PE 16:0_17:0

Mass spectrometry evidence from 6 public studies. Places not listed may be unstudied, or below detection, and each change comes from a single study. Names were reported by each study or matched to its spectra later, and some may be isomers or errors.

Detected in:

• skeletal muscle (Danio rerio)	1 study
• MCF-7 cells (Homo sapiens)	1 study
• T-47D cells (Homo sapiens)	1 study
• A549 cells (Homo sapiens)	1 study
• MIA PaCa-2 cells (Homo sapiens)	1 study
• feces (Mus musculus)	1 study
• bone marrow-derived macrophages (Mus musculus)	1 study

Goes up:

• bone marrow-derived macrophages from male C57BL/6J mice; TLR2 ligand (48 h) vs untreated: quantified only in TLR2 (n=4)
• bone marrow-derived macrophages from male C57BL/6J mice; TLR7 ligand (48 h) vs untreated: quantified only in TLR7 (n=4)
• bone marrow-derived macrophages from male C57BL/6J mice; TLR9 ligand (48 h) vs untreated: quantified only in TLR9 (n=4)
• bone marrow-derived macrophages differentiated in culture from C57BL/6J mice; TLR2 ligand (24 h) vs untreated: 1.7x (n=4)
• bone marrow-derived macrophages differentiated in culture from C57BL/6J mice; TLR7 ligand (24 h) vs untreated: 2x (n=4)
• bone marrow-derived macrophages differentiated in culture from C57BL/6J mice; TLR9 ligand (24 h) vs untreated: 2x (n=4)
• bone marrow-derived macrophages differentiated in culture from C57BL/6J mice; TLR2 ligand (48 h) vs untreated: 3.6x (n=4); this study has 3 more such comparisons
• bone marrow-derived macrophages from C57BL/6J mice; TLR2 ligand (48 h) vs untreated: 3.4x (n=4)
• bone marrow-derived macrophages from C57BL/6J mice; TLR4 ligand (48 h) vs untreated: 3.2x (n=4)
• bone marrow-derived macrophages from C57BL/6J mice; TLR7 ligand (48 h) vs untreated: 3.9x (n=4)
• bone marrow-derived macrophages from C57BL/6J mice; TLR9 ligand (48 h) vs untreated: 3.6x (n=4)
• bone marrow-derived macrophages from C57BL/6J mice; TLR4 ligand (48 h) vs untreated, in MyD88 knockout: 2.2x (n=4)
• bone marrow-derived macrophages from C57BL/6J mice, wild-type; interferon-beta vs untreated: 1.6x (n=4)
• bone marrow-derived macrophages from C57BL/6J mice, wild-type; TLR4 ligand vs untreated: 3.1x (n=4)
• bone marrow-derived macrophages from C57BL/6J mice, wild-type; TLR4 ligand plus interferon-gamma vs untreated: 3x (n=4)
• human T-47D breast cancer cells; palbociclib (200 nM, 7 days) vs DMSO: 1.7x (n=4)

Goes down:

• human MCF-7 breast cancer cells; giredestrant plus palbociclib (7 days) vs DMSO: 1.8x (n=4)